**coaD Phosphopantetheine adenylyltransferase, Bordetella pertussis**

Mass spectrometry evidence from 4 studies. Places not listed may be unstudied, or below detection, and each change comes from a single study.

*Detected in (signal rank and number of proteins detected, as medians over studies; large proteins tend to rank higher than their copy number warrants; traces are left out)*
• cultured cells [no. 200 of 1500 (3 studies, 110 to 370)]

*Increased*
• Bordetella pertussis Tohama I cultured in Steiner-Scholte medium; hfq deletion vs wild type, both in iron-replete medium: 7.8× (n=4)
• Bordetella pertussis Tohama I cultured in Steiner-Scholte medium; hfq deletion vs wild type, both in iron-depleted medium: 6.9× (n=4)
• Bordetella pertussis Tohama I cultured in Steiner-Scholte medium; iron-depleted vs iron-replete medium, wild type: 2.1× (n=4)
• Bordetella pertussis Tohama I cultured in Steiner-Scholte medium; iron-depleted vs iron-replete medium, hfq mutant: 1.9× (n=4)